SERPINF1 – Serpin family F member 1 in Equus caballus

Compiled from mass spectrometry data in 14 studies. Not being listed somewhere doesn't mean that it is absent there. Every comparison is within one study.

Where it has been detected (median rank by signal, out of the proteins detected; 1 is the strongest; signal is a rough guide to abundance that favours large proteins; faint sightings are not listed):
common digital extensor tendon: rank 53 of 3800 (1 study)
deep digital flexor tendon: rank 75 of 3900 (1 study)
superficial digital flexor tendon: rank 82 of 4600 (1 study)
seminal plasma: rank 45 of 550 (1 study)
synovial fluid: rank 64 of 420 (2 studies, 50 to 79)
articular cartilage: rank 180 of 3000 (1 study)
dental pulp: rank 160 of 880 (1 study)
blood plasma: rank 63 of 91 (1 study)
right ventricle: rank 830 of 4600 (1 study)
left ventricle: rank 1100 of 4500 (1 study)
endometrium: rank 720 of 2000 (1 study)
left atrium: rank 960 of 3100 (3 studies, 840 to 1600)
right atrium: rank 1100 of 3900 (2 studies, 720 to 1500)

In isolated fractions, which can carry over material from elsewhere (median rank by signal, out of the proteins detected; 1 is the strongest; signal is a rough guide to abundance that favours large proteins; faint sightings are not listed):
blood plasma, depleted of abundant proteins: rank 58 of 930 (1 study)
superficial digital flexor tendon, fascicles: rank 34 of 230 (1 study)
synovial fluid, depleted of abundant proteins: rank 57 of 280 (1 study)
endometrial mesenchymal stem cells, culture medium: rank 53 of 230 (1 study)
myofibroblasts, culture medium: rank 96 of 610 (1 study)
co-culture, culture medium: rank 100 of 600 (1 study)
superficial digital flexor tendon, interfascicular matrix: rank 82 of 370 (1 study)

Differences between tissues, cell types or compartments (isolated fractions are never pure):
Equus caballus | superficial digital flexor tendon vs common digital extensor tendon | 1.5× lower (n=19)